Caenorhabditis elegans scav-3 SCAVenger receptor (CD36 family) related

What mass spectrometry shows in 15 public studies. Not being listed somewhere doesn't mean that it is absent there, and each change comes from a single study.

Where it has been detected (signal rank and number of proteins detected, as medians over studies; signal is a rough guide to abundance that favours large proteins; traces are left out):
* whole organism [#1800 of 4400 (2 studies, 1400 to 2300)]
* young adult [#2300 of 5200 (2 studies, 2200 to 2500)]
* whole body [#2400 of 5100 (4 studies, 1400 to 3100)]
* gonad [#1800 of 2700 (1 study)]
* whole animal [#2500 of 5000 (3 studies, 390 to 2700)]
* dauer larva [#2100 of 3100 (1 study)]

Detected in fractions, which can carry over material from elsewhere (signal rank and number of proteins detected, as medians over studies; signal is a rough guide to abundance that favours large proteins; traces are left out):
* whole animal, polysomes [#740 of 2900 (1 study)]

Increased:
* single whole adult Caenorhabditis elegans worms; adult day 10 vs adult day 1: 5.5-fold (n=10)
* single whole adult Caenorhabditis elegans worms; adult day 5 vs adult day 1: 2.1-fold (n=11)
* single whole adult Caenorhabditis elegans worms; adult day 10 vs adult day 5: 2.5-fold (n=10)
* single whole aged Caenorhabditis elegans worms; mobility class C vs mobility class A: 2.3-fold (n=10)
* single whole aged Caenorhabditis elegans worms; mobility class C vs mobility class B: 2.5-fold (n=10)
* insoluble protein aggregates from Caenorhabditis elegans; day 6 vs day 0, wild type: 1.8-fold (n=3)
* whole adult C. elegans worms; day 15 vs day 1 of adulthood, wild type: 2.8-fold (n=4)
* whole adult Caenorhabditis elegans worms fed E. coli HT115; adult day 12 vs adult day 2, both control RNAi: 2.3-fold (n=5)

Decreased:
* whole adult C. elegans worms; daf-2(e1370) vs wild type, both at day 15 of adulthood: 1.5-fold (n=4)